# Schizosaccharomyces pombe ade5, Phosphoribosylglycinamide formyltransferase [Q9UUK7]

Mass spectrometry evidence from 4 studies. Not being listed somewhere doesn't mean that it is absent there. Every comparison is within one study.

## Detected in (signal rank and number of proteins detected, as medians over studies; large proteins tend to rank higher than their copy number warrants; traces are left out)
cultured cells  rank 1300 of 3000 (2 studies, 1000 to 1700)

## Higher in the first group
culture medium of Schizosaccharomyces pombe cells grown in defined synthetic medium for 12 h; phosphate starvation for 12 h vs phosphate-replete medium: 2.3x (n=3)

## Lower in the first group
Schizosaccharomyces pombe whole-cell lysates; phosphate-free medium for 12 h vs before starvation: 1.3x
Schizosaccharomyces pombe whole-cell lysates; phosphate-free medium for 24 h vs before starvation: 1.8x